Title: CNAG_00656, Large subunit ribosomal protein L7e, Cryptococcus neoformans

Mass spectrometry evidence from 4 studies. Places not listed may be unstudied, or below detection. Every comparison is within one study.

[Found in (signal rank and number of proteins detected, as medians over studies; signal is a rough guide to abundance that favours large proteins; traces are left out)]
- cultured cells; no. 58 of 2700 (3 studies, 34 to 62)

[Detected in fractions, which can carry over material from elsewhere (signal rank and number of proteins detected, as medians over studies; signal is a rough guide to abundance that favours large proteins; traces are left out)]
- cultured cells, cytoplasm; no. 52 of 820 (1 study)

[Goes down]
- DMEM at 37°C and 5% CO2 vs YPD at 30°C, wild type — Cryptococcus neoformans KN99 cells — 1.5-fold (n=4)